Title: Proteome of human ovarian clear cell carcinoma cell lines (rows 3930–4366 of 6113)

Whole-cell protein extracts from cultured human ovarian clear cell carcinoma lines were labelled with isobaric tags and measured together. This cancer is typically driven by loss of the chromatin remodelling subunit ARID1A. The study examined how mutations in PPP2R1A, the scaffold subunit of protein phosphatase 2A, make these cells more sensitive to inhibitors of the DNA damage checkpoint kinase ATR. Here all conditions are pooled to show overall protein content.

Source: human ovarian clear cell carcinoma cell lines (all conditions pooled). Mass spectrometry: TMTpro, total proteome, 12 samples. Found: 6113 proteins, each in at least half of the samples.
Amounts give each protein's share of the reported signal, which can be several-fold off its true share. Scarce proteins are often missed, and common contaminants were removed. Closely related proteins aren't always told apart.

rank,symbol,name,abundance (ppm)
3930,TBC1D17,TBC1 domain family member 17,54
3931,RPL36A,Large ribosomal subunit protein eL42,54
3932,ENOSF1,Mitochondrial enolase superfamily member 1,53
3933,DDX55,ATP-dependent RNA helicase DDX55,53
3934,RIPK1,Receptor-interacting serine/threonine-protein kinase 1,53
3935,AKT1S1,Proline-rich AKT1 substrate 1,53
3936,NDUFB3,NADH dehydrogenase [ubiquinone] 1 beta subcomplex subunit 3,53
3937,ARL2BP,ADP-ribosylation factor-like protein 2-binding protein,53
3938,TM9SF1,Transmembrane 9 superfamily member 1,53
3939,CHM,Rab proteins geranylgeranyltransferase component A 1,53
3940,USE1,Vesicle transport protein USE1,53
3941,WDR89,WD repeat-containing protein 89,53
3942,RCC1L,RCC1-like G exchanging factor-like protein,53
3943,SBF1,Myotubularin-related protein 5,53
3944,SAP130,Histone deacetylase complex subunit SAP130,53
3945,PREPL,Prolyl endopeptidase-like,53
3946,NDUFA13,NADH dehydrogenase [ubiquinone] 1 alpha subcomplex subunit 13,53
3947,BRAT1,Integrator complex assembly factor BRAT1,53
3948,MPG,DNA-3-methyladenine glycosylase,53
3949,PRR12,Proline-rich protein 12,53
3950,LYRM4,LYR motif-containing protein 4,53
3951,SKA3,Spindle and kinetochore-associated protein 3,53
3952,NFAT5,Nuclear factor of activated T-cells 5,53
3953,MACROD1,ADP-ribose glycohydrolase MACROD1,53
3954,SLC38A1,Sodium-coupled neutral amino acid symporter 1,53
3955,ZDHHC20,Palmitoyltransferase ZDHHC20,53
3956,CHMP1B,Charged multivesicular body protein 1b,53
3957,MPHOSPH6,M-phase phosphoprotein 6,53
3958,MKLN1,Muskelin,53
3959,SMTN,Smoothelin,53
3960,PLAU,Urokinase-type plasminogen activator,52
3961,CIZ1,Cip1-interacting zinc finger protein,52
3962,PLEKHG3,Pleckstrin homology domain-containing family G member 3,52
3963,STK3,Serine/threonine-protein kinase 3,52
3964,LRP1,Prolow-density lipoprotein receptor-related protein 1,52
3965,COMMD5,COMM domain-containing protein 5,52
3966,GGH,Gamma-glutamyl hydrolase,52
3967,FGFR1OP2,FGFR1 oncogene partner 2,52
3968,C1orf174,UPF0688 protein C1orf174,52
3969,GNPDA2,Glucosamine-6-phosphate deaminase 2,52
3970,ARFIP2,Arfaptin-2,52
3971,PTPN3,Tyrosine-protein phosphatase non-receptor type 3,52
3972,GTF2H4,General transcription factor IIH subunit 4,52
3973,CHMP6,Charged multivesicular body protein 6,52
3974,ILVBL,2-hydroxyacyl-CoA lyase 2,52
3975,C1orf226,Uncharacterized protein C1orf226,52
3976,ZHX3,Zinc fingers and homeoboxes protein 3,52
3977,GFM2,"Ribosome-releasing factor 2, mitochondrial",52
3978,COX14,Cytochrome c oxidase assembly protein COX14,52
3979,KEAP1,Kelch-like ECH-associated protein 1,52
3980,TYW3,tRNA wybutosine-synthesizing protein 3 homolog,52
3981,EIF4E2,Eukaryotic translation initiation factor 4E type 2,52
3982,NCS1,Neuronal calcium sensor 1,52
3983,CDCA8,Borealin,52
3984,PPIC,Peptidyl-prolyl cis-trans isomerase C,52
3985,RAB33B,Ras-related protein Rab-33B,52
3986,DHRS4,Dehydrogenase/reductase SDR family member 4,52
3987,HPCAL1,Hippocalcin-like protein 1,52
3988,MAP3K4,Mitogen-activated protein kinase kinase kinase 4,52
3989,ZNF687,Zinc finger protein 687,51
3990,DNAJB14,DnaJ homolog subfamily B member 14,51
3991,MTHFS,5-formyltetrahydrofolate cyclo-ligase,51
3992,CCNA2,Cyclin-A2,51
3993,AAGAB,Alpha- and gamma-adaptin-binding protein p34,51
3994,GNPNAT1,Glucosamine 6-phosphate N-acetyltransferase,51
3995,PIP4K2A,Phosphatidylinositol 5-phosphate 4-kinase type-2 alpha,51
3996,SURF4,Surfeit locus protein 4,51
3997,SLC2A3,"Solute carrier family 2, facilitated glucose transporter member 3",51
3998,NDUFC1,"NADH dehydrogenase [ubiquinone] 1 subunit C1, mitochondrial",51
3999,CREBBP,CREB-binding protein,51
4000,SORBS1,Sorbin and SH3 domain-containing protein 1,51
4001,PGGT1B,Geranylgeranyl transferase type-1 subunit beta,51
4002,BUD23,18S rRNA (guanine-N(7))-methyltransferase,51
4003,HEATR5A,HEAT repeat-containing protein 5A,51
4004,DDHD1,Phospholipase DDHD1,51
4005,NMNAT1,Nicotinamide/nicotinic acid mononucleotide adenylyltransferase 1,51
4006,ATR,Serine/threonine-protein kinase ATR,51
4007,COIL,Coilin,51
4008,GTF2H3,General transcription factor IIH subunit 3,51
4009,SHROOM3,Protein Shroom3,51
4010,IKBKB,Inhibitor of nuclear factor kappa-B kinase subunit beta,51
4011,CHML,Rab proteins geranylgeranyltransferase component A 2,51
4012,TUBB4A,Tubulin beta-4A chain,51
4013,LSM4,U6 snRNA-associated Sm-like protein LSm4,51
4014,DCTN5,Dynactin subunit 5,51
4015,H3C1,Histone H3.1,51
4016,ELL,RNA polymerase II elongation factor ELL,51
4017,CHCHD2,Coiled-coil-helix-coiled-coil-helix domain-containing protein 2,50
4018,TP53RK,EKC/KEOPS complex subunit TP53RK,50
4019,DCAKD,Dephospho-CoA kinase domain-containing protein,50
4020,AP3S2,AP-3 complex subunit sigma-2,50
4021,UBFD1,Ubiquitin domain-containing protein UBFD1,50
4022,MMTAG2,Multiple myeloma tumor-associated protein 2,50
4023,ARSB,Arylsulfatase B,50
4024,GGA2,ADP-ribosylation factor-binding protein GGA2,50
4025,PTDSS1,Phosphatidylserine synthase 1,50
4026,SDF2L1,Stromal cell-derived factor 2-like protein 1,50
4027,TOR4A,Torsin-4A,50
4028,NUBP1,Cytosolic Fe-S cluster assembly factor NUBP1,50
4029,CISD1,CDGSH iron-sulfur domain-containing protein 1,50
4030,ITPK1,Inositol-tetrakisphosphate 1-kinase,50
4031,ARMC1,Armadillo repeat-containing protein 1,50
4032,UBXN6,UBX domain-containing protein 6,50
4033,SIRT3,"NAD-dependent protein deacetylase sirtuin-3, mitochondrial",50
4034,PDE3A,"cGMP-inhibited 3',5'-cyclic phosphodiesterase 3A",50
4035,FASTKD5,"FAST kinase domain-containing protein 5, mitochondrial",50
4036,NDUFAF7,"Protein arginine methyltransferase NDUFAF7, mitochondrial",50
4037,PIK3CD,"Phosphatidylinositol 4,5-bisphosphate 3-kinase catalytic subunit delta isoform",50
4038,TAGLN,Transgelin,50
4039,SDHAF2,"Succinate dehydrogenase assembly factor 2, mitochondrial",50
4040,VLDLR,Very low-density lipoprotein receptor,50
4041,RASA1,Ras GTPase-activating protein 1,50
4042,CDKN1A,Cyclin-dependent kinase inhibitor 1,50
4043,KANK1,KN motif and ankyrin repeat domain-containing protein 1,50
4044,OPLAH,5-oxoprolinase,50
4045,CD276,CD276 antigen,50
4046,UBQLN2,Ubiquilin-2,50
4047,MED29,Mediator of RNA polymerase II transcription subunit 29,50
4048,CCDC88C,Protein Daple,50
4049,PRTFDC1,Phosphoribosyltransferase domain-containing protein 1,50
4050,MTMR14,"Phosphatidylinositol-3,5-bisphosphate 3-phosphatase MTMR14",50
4051,DNAJC16,DnaJ homolog subfamily C member 16,50
4052,ACBD6,Acyl-CoA-binding domain-containing protein 6,50
4053,XPO6,Exportin-6,50
4054,ZFAND6,AN1-type zinc finger protein 6,49
4055,TAPBP,Tapasin,49
4056,BORCS7,BLOC-1-related complex subunit 7,49
4057,TOLLIP,Toll-interacting protein,49
4058,TUBB2A,Tubulin beta-2A chain,49
4059,ITFG1,T-cell immunomodulatory protein,49
4060,POTEJ,POTE ankyrin domain family member J,49
4061,ATF2,Cyclic AMP-dependent transcription factor ATF-2,49
4062,CMC2,COX assembly mitochondrial protein 2 homolog,49
4063,TMEM115,Transmembrane protein 115,49
4064,PTCD1,"Pentatricopeptide repeat-containing protein 1, mitochondrial",49
4065,SMC1B,Structural maintenance of chromosomes protein 1B,49
4066,IGBP1,Immunoglobulin-binding protein 1,49
4067,TIA1,Cytotoxic granule associated RNA binding protein TIA1,49
4068,WBP2,WW domain-binding protein 2,49
4069,GTPBP10,GTP-binding protein 10,49
4070,PPP1CA,Serine/threonine-protein phosphatase PP1-alpha catalytic subunit,49
4071,RBKS,Ribokinase,49
4072,HSF1,Heat shock factor protein 1,49
4073,MRPL35,Large ribosomal subunit protein bL35m,49
4074,VKORC1,Vitamin K epoxide reductase complex subunit 1,49
4075,DCTD,Deoxycytidylate deaminase,49
4076,RAF1,RAF proto-oncogene serine/threonine-protein kinase,49
4077,CCDC43,Coiled-coil domain-containing protein 43,49
4078,TSPO,Translocator protein,49
4079,WDR37,WD repeat-containing protein 37,49
4080,TRA2A,Transformer-2 protein homolog alpha,49
4081,CLN5,Bis(monoacylglycero)phosphate synthase CLN5,49
4082,PPP1R14B,Protein phosphatase 1 regulatory subunit 14B,49
4083,POLR2I,DNA-directed RNA polymerase II subunit RPB9,49
4084,ZEB1,Zinc finger E-box-binding homeobox 1,48
4085,PEX1,Peroxisomal ATPase PEX1,48
4086,TOMM7,Mitochondrial import receptor subunit TOM7 homolog,48
4087,BID,BH3-interacting domain death agonist,48
4088,DAD1,Dolichyl-diphosphooligosaccharide--protein glycosyltransferase subunit DAD1,48
4089,CUTA,Protein CutA,48
4090,PTBP3,Polypyrimidine tract-binding protein 3,48
4091,BUB1,Mitotic checkpoint serine/threonine-protein kinase BUB1,48
4092,TRAPPC2L,Trafficking protein particle complex subunit 2-like protein,48
4093,SCCPDH,Saccharopine dehydrogenase-like oxidoreductase,48
4094,AK6,Adenylate kinase isoenzyme 6,48
4095,ZNF768,Zinc finger protein 768,48
4096,DDX19B,ATP-dependent RNA helicase DDX19B,48
4097,UBL7,Ubiquitin-like protein 7,48
4098,CDKAL1,Threonylcarbamoyladenosine tRNA methylthiotransferase,48
4099,GIT2,ARF GTPase-activating protein GIT2,48
4100,POLR2L,"DNA-directed RNA polymerases I, II, and III subunit RPABC5",48
4101,RMDN3,Regulator of microtubule dynamics protein 3,48
4102,RPP30,Ribonuclease P protein subunit p30,48
4103,PCBD2,Pterin-4-alpha-carbinolamine dehydratase 2,48
4104,FOXO1,Forkhead box protein O1,48
4105,AFF4,AF4/FMR2 family member 4,48
4106,HS1BP3,HCLS1-binding protein 3,48
4107,RBMS1,"RNA-binding motif, single-stranded-interacting protein 1",48
4108,REEP6,Receptor expression-enhancing protein 6,48
4109,ATP6AP1,V-type proton ATPase subunit S1,48
4110,ADA,Adenosine deaminase,48
4111,LAMTOR2,Ragulator complex protein LAMTOR2,48
4112,PHYHD1,Phytanoyl-CoA dioxygenase domain-containing protein 1,48
4113,HSP90AB2P,Putative heat shock protein HSP 90-beta 2,48
4114,OXR1,Oxidation resistance protein 1,48
4115,SLC30A7,Zinc transporter 7,48
4116,ATP6V1G1,V-type proton ATPase subunit G 1,48
4117,TMED1,Transmembrane emp24 domain-containing protein 1,47
4118,KIAA1671,Uncharacterized protein KIAA1671,47
4119,METTL26,Methyltransferase-like 26,47
4120,FER,Tyrosine-protein kinase Fer,47
4121,DPY19L1,Protein C-mannosyl-transferase DPY19L1,47
4122,HAUS8,HAUS augmin-like complex subunit 8,47
4123,CAMLG,Guided entry of tail-anchored proteins factor CAMLG,47
4124,BAG1,BAG family molecular chaperone regulator 1,47
4125,ECEL1,Endothelin-converting enzyme-like 1,47
4126,RAD17,Cell cycle checkpoint protein RAD17,47
4127,MAN1A2,"Mannosyl-oligosaccharide 1,2-alpha-mannosidase IB",47
4128,ATP5ME,"ATP synthase F(0) complex subunit e, mitochondrial",47
4129,TAOK2,Serine/threonine-protein kinase TAO2,47
4130,CCNL1,Cyclin-L1,47
4131,FNTB,Protein farnesyltransferase subunit beta,47
4132,DDI2,Protein DDI1 homolog 2,47
4133,GID8,Glucose-induced degradation protein 8 homolog,47
4134,RSBN1,Lysine-specific demethylase 9,47
4135,COA6,Cytochrome c oxidase assembly factor 6 homolog,47
4136,HSCB,Iron-sulfur cluster co-chaperone protein HscB,47
4137,ASB9,Ankyrin repeat and SOCS box protein 9,47
4138,FCF1,rRNA-processing protein FCF1 homolog,47
4139,CHCHD4,Mitochondrial intermembrane space import and assembly protein 40,47
4140,TUBA1A,Tubulin alpha-1A chain,47
4141,ZCCHC3,Zinc finger CCHC domain-containing protein 3,47
4142,HPS6,BLOC-2 complex member HPS6,47
4143,SERINC1,Serine incorporator 1,47
4144,MRPL48,Large ribosomal subunit protein mL48,47
4145,SACS,Sacsin,47
4146,DDX19A,ATP-dependent RNA helicase DDX19A,47
4147,MAP7D3,MAP7 domain-containing protein 3,47
4148,COMMD1,COMM domain-containing protein 1,47
4149,MYO10,Unconventional myosin-X,47
4150,TXNDC9,Thioredoxin domain-containing protein 9,47
4151,CDC42EP4,Cdc42 effector protein 4,47
4152,NPM3,Nucleoplasmin-3,47
4153,TSC2,Tuberin,47
4154,USP11,Ubiquitin carboxyl-terminal hydrolase 11,47
4155,ATP2B4,Plasma membrane calcium-transporting ATPase 4,47
4156,MIEN1,Migration and invasion enhancer 1,47
4157,TERF2IP,Telomeric repeat-binding factor 2-interacting protein 1,47
4158,TARBP1,tRNA (guanosine(18)-2'-O)-methyltransferase TARBP1,47
4159,AGPAT1,1-acyl-sn-glycerol-3-phosphate acyltransferase alpha,47
4160,AKAP17A,A-kinase anchor protein 17A,47
4161,STOM,Stomatin,47
4162,PIP4P1,"Type 1 phosphatidylinositol 4,5-bisphosphate 4-phosphatase",47
4163,GMNN,Geminin,47
4164,VPS37B,Vacuolar protein sorting-associated protein 37B,47
4165,COA4,"Cytochrome c oxidase assembly factor 4 homolog, mitochondrial",47
4166,TRMT2A,tRNA (uracil-5-)-methyltransferase homolog A,47
4167,GOLGA7,Golgin subfamily A member 7,47
4168,CDC34,Ubiquitin-conjugating enzyme E2 R1,46
4169,PKP4,Plakophilin-4,46
4170,EFR3A,Protein EFR3 homolog A,46
4171,PSPH,Phosphoserine phosphatase,46
4172,LENG8,Leukocyte receptor cluster member 8,46
4173,UFM1,Ubiquitin-fold modifier 1,46
4174,SP100,Nuclear autoantigen Sp-100,46
4175,LPIN3,Phosphatidate phosphatase LPIN3,46
4176,RPRD1A,Regulation of nuclear pre-mRNA domain-containing protein 1A,46
4177,IGSF8,Immunoglobulin superfamily member 8,46
4178,MAP3K1,Mitogen-activated protein kinase kinase kinase 1,46
4179,ATP13A3,Polyamine-transporting ATPase 13A3,46
4180,MRPL42,Large ribosomal subunit protein mL42,46
4181,NDUFA5,NADH dehydrogenase [ubiquinone] 1 alpha subcomplex subunit 5,46
4182,RPS19BP1,Active regulator of SIRT1,46
4183,TAF2,Transcription initiation factor TFIID subunit 2,46
4184,SNRPG,Small nuclear ribonucleoprotein G,46
4185,CDK12,Cyclin-dependent kinase 12,46
4186,MCM10,Protein MCM10 homolog,46
4187,NDUFAF1,"Complex I intermediate-associated protein 30, mitochondrial",46
4188,ALAD,Delta-aminolevulinic acid dehydratase,46
4189,MARK3,MAP/microtubule affinity-regulating kinase 3,46
4190,ZNF787,Zinc finger protein 787,46
4191,SCO1,"Protein SCO1 homolog, mitochondrial",46
4192,AAR2,Protein AAR2 homolog,46
4193,GNAL,Guanine nucleotide-binding protein G(olf) subunit alpha,46
4194,GDAP2,Ganglioside-induced differentiation-associated protein 2,46
4195,AFG2B,ATPase family gene 2 protein homolog B,46
4196,TRIM56,E3 ubiquitin-protein ligase TRIM56,46
4197,SASH1,SAM and SH3 domain-containing protein 1,46
4198,CAMK2D,Calcium/calmodulin-dependent protein kinase type II subunit delta,46
4199,ADNP2,Activity-dependent neuroprotector homeobox protein 2,46
4200,NCOA7,Nuclear receptor coactivator 7,46
4201,ZNF277,Zinc finger protein 277,46
4202,PNPLA8,Calcium-independent phospholipase A2-gamma,46
4203,PLCD1,"1-phosphatidylinositol 4,5-bisphosphate phosphodiesterase delta-1",46
4204,AMFR,E3 ubiquitin-protein ligase AMFR,46
4205,MRPS10,Small ribosomal subunit protein uS10m,46
4206,GABARAPL2,Gamma-aminobutyric acid receptor-associated protein-like 2,46
4207,MGAT2,"Alpha-1,6-mannosyl-glycoprotein 2-beta-N-acetylglucosaminyltransferase",46
4208,UBE2G1,Ubiquitin-conjugating enzyme E2 G1,46
4209,MTMR1,Phosphatidylinositol-3-phosphate phosphatase MTMR1,46
4210,DENND5B,DENN domain-containing protein 5B,46
4211,VAMP8,Vesicle-associated membrane protein 8,46
4212,ERCC5,DNA excision repair protein ERCC-5,46
4213,MFSD10,Major facilitator superfamily domain-containing protein 10,45
4214,CSNK1D,Casein kinase I isoform delta,45
4215,METTL2B,tRNA N(3)-cytidine methyltransferase METTL2B,45
4216,DNAJB6,DnaJ homolog subfamily B member 6,45
4217,CCDC134,Coiled-coil domain-containing protein 134,45
4218,ERLEC1,Endoplasmic reticulum lectin 1,45
4219,CCDC51,Mitochondrial potassium channel,45
4220,HSDL1,Inactive hydroxysteroid dehydrogenase-like protein 1,45
4221,HAUS3,HAUS augmin-like complex subunit 3,45
4222,LRWD1,Leucine-rich repeat and WD repeat-containing protein 1,45
4223,AP1G2,AP-1 complex subunit gamma-like 2,45
4224,ZNFX1,NFX1-type zinc finger-containing protein 1,45
4225,STX16,Syntaxin-16,45
4226,YTHDC1,YTH domain-containing protein 1,45
4227,DAPK3,Death-associated protein kinase 3,45
4228,POU2F1,"POU domain, class 2, transcription factor 1",45
4229,PXDN,Peroxidasin homolog,45
4230,ARL8A,ADP-ribosylation factor-like protein 8A,45
4231,ELOVL5,Very long chain fatty acid elongase 5,45
4232,NOM1,Nucleolar MIF4G domain-containing protein 1,45
4233,PNKD,Probable thioesterase PNKD,45
4234,TYK2,Non-receptor tyrosine-protein kinase TYK2,45
4235,RANBP9,Ran-binding protein 9,45
4236,HNF1B,Hepatocyte nuclear factor 1-beta,45
4237,DSP,Desmoplakin,45
4238,PRMT9,Protein arginine N-methyltransferase 9,45
4239,STX3,Syntaxin-3,45
4240,PTTG1IP,Pituitary tumor-transforming gene 1 protein-interacting protein,45
4241,TRIAP1,TP53-regulated inhibitor of apoptosis 1,45
4242,MTX3,Metaxin-3,45
4243,LMCD1,LIM and cysteine-rich domains protein 1,45
4244,TNRC6B,Trinucleotide repeat-containing gene 6B protein,45
4245,MAEA,E3 ubiquitin-protein transferase MAEA,45
4246,PALS1,Protein PALS1,45
4247,PDK4,"[Pyruvate dehydrogenase (acetyl-transferring)] kinase isozyme 4, mitochondrial",45
4248,THNSL1,Threonine synthase-like 1,44
4249,CUSTOS,Protein CUSTOS,44
4250,POLR1F,DNA-directed RNA polymerase I subunit RPA43,44
4251,BRD1,Bromodomain-containing protein 1,44
4252,UQCR10,Cytochrome b-c1 complex subunit 9,44
4253,GOSR2,Golgi SNAP receptor complex member 2,44
4254,RPUSD2,Pseudouridylate synthase RPUSD2,44
4255,MAZ,Myc-associated zinc finger protein,44
4256,IMPACT,Protein IMPACT,44
4257,RABL3,Rab-like protein 3,44
4258,NEDD4,E3 ubiquitin-protein ligase NEDD4,44
4259,GAA,Lysosomal alpha-glucosidase,44
4260,NSD3,Histone-lysine N-methyltransferase NSD3,44
4261,GPRIN3,G protein-regulated inducer of neurite outgrowth 3,44
4262,PARP2,Poly [ADP-ribose] polymerase 2,44
4263,TMEM106B,Transmembrane protein 106B,44
4264,CYB5R1,NADH-cytochrome b5 reductase 1,44
4265,GALM,Galactose mutarotase,44
4266,ATG5,Autophagy protein 5,44
4267,QTRT2,Queuine tRNA-ribosyltransferase accessory subunit 2,44
4268,FRA10AC1,Protein FRA10AC1,44
4269,PRPF39,Pre-mRNA-processing factor 39,44
4270,MTHFSD,Methenyltetrahydrofolate synthase domain-containing protein,44
4271,B2M,Beta-2-microglobulin,44
4272,TMEM205,Transmembrane protein 205,44
4273,CKS2,Cyclin-dependent kinases regulatory subunit 2,44
4274,HARS2,"Histidine--tRNA ligase, mitochondrial",44
4275,CHAC2,Glutathione-specific gamma-glutamylcyclotransferase 2,44
4276,KNOP1,Lysine-rich nucleolar protein 1,44
4277,NGDN,Neuroguidin,44
4278,CCDC59,Thyroid transcription factor 1-associated protein 26,44
4279,RIDA,2-iminobutanoate/2-iminopropanoate deaminase,43
4280,MGAT1,"Alpha-1,3-mannosyl-glycoprotein 2-beta-N-acetylglucosaminyltransferase",43
4281,POLR2J,DNA-directed RNA polymerase II subunit RPB11-a,43
4282,BLM,RecQ-like DNA helicase BLM,43
4283,TBP,TATA-box-binding protein,43
4284,DVL3,Segment polarity protein dishevelled homolog DVL-3,43
4285,BLVRA,Biliverdin reductase A,43
4286,RPS6KB1,Ribosomal protein S6 kinase beta-1,43
4287,RALGAPA1,Ral GTPase-activating protein subunit alpha-1,43
4288,OPA3,Optic atrophy 3 protein,43
4289,TMT1B,Thiol S-methyltransferase TMT1B,43
4290,MT1E,Metallothionein-1E,43
4291,LSM12,Protein LSM12,43
4292,OTUD5,OTU domain-containing protein 5,43
4293,C1orf52,UPF0690 protein C1orf52,43
4294,ATXN7L3B,Ataxin-7-like protein 3B,43
4295,NAA38,"N-alpha-acetyltransferase 38, NatC auxiliary subunit",43
4296,AURKA,Aurora kinase A,43
4297,CBFB,Core-binding factor subunit beta,43
4298,SNRPC,U1 small nuclear ribonucleoprotein C,43
4299,ERCC6,Chimeric ERCC6-PGBD3 protein,43
4300,JUND,Transcription factor JunD,43
4301,ADO,2-aminoethanethiol dioxygenase,43
4302,MRPS24,Small ribosomal subunit protein uS3m,43
4303,NHEJ1,Non-homologous end-joining factor 1,43
4304,ATP5MF,"ATP synthase F(0) complex subunit f, mitochondrial",43
4305,PIKFYVE,1-phosphatidylinositol 3-phosphate 5-kinase,43
4306,MRTFB,Myocardin-related transcription factor B,43
4307,SCD,Stearoyl-CoA desaturase,43
4308,EPB41L5,Band 4.1-like protein 5,43
4309,RRAGA,Ras-related GTP-binding protein A,43
4310,GALNT4,Polypeptide N-acetylgalactosaminyltransferase 4,43
4311,DNAJC21,DnaJ homolog subfamily C member 21,43
4312,MGLL,Monoglyceride lipase,43
4313,SMAP2,Stromal membrane-associated protein 2,43
4314,PDZD11,PDZ domain-containing protein 11,43
4315,ANKS1A,Ankyrin repeat and SAM domain-containing protein 1A,42
4316,RPS26,Small ribosomal subunit protein eS26,42
4317,POGLUT3,Protein O-glucosyltransferase 3,42
4318,AP3S1,AP-3 complex subunit sigma-1,42
4319,GPALPP1,GPALPP motifs-containing protein 1,42
4320,KPNA3,Importin subunit alpha-4,42
4321,THEM6,Protein THEM6,42
4322,ARL2,ADP-ribosylation factor-like protein 2,42
4323,TIMM23B,Mitochondrial import inner membrane translocase subunit Tim23B,42
4324,TANC1,Protein TANC1,42
4325,EMC2,ER membrane protein complex subunit 2,42
4326,NUDT15,Nucleotide triphosphate diphosphatase NUDT15,42
4327,SZRD1,SUZ RNA-binding domain-containing,42
4328,DNAJC19,Mitochondrial import inner membrane translocase subunit TIM14,42
4329,LRCH4,Leucine-rich repeat and calponin homology domain-containing protein 4,42
4330,FBXL6,F-box/LRR-repeat protein 6,42
4331,ATP5MJ,"ATP synthase F(0) complex subunit j, mitochondrial",42
4332,HLA-DMB,"HLA class II histocompatibility antigen, DM beta chain",42
4333,LIPA,Lysosomal acid lipase/cholesteryl ester hydrolase,42
4334,ASAH1,Acid ceramidase,42
4335,ICE1,Little elongation complex subunit 1,42
4336,SNX11,Sorting nexin-11,42
4337,MRPL41,Large ribosomal subunit protein mL41,42
4338,ING4,Inhibitor of growth protein 4,42
4339,COMMD9,COMM domain-containing protein 9,42
4340,ALG9,"Alpha-1,2-mannosyltransferase ALG9",42
4341,DNAJB12,DnaJ homolog subfamily B member 12,42
4342,MRPS17,Small ribosomal subunit protein uS17m,42
4343,RNF2,E3 ubiquitin-protein ligase RING2,41
4344,KHDRBS3,"KH domain-containing, RNA-binding, signal transduction-associated protein 3",41
4345,RAP2B,Ras-related protein Rap-2b,41
4346,DAGLB,Diacylglycerol lipase-beta,41
4347,HDHD5,Haloacid dehalogenase-like hydrolase domain-containing 5,41
4348,MARF1,Meiosis regulator and mRNA stability factor 1,41
4349,ARL6IP4,ADP-ribosylation factor-like protein 6-interacting protein 4,41
4350,MLYCD,"Malonyl-CoA decarboxylase, mitochondrial",41
4351,DOP1B,Protein DOP1B,41
4352,STK38,Serine/threonine-protein kinase 38,41
4353,MSMO1,Methylsterol monooxygenase 1,41
4354,EXOSC4,Exosome complex component RRP41,41
4355,NHSL3,NHS-like protein 3,41
4356,CIC,Protein capicua homolog,41
4357,HDDC2,5'-deoxynucleotidase HDDC2,41
4358,CREB1,Cyclic AMP-responsive element-binding protein 1,41
4359,SETD2,Histone-lysine N-methyltransferase SETD2,41
4360,SLC37A4,Glucose-6-phosphate exchanger SLC37A4,41
4361,SPOUT1,28S rRNA (uridine-N(3))-methyltransferase,41
4362,RNF169,E3 ubiquitin-protein ligase RNF169,41
4363,ATG13,Autophagy-related protein 13,41
4364,PEX3,Peroxisomal biogenesis factor 3,41
4365,DNMT3A,DNA (cytosine-5)-methyltransferase 3A,41
4366,DYNLL1,"Dynein light chain 1, cytoplasmic",41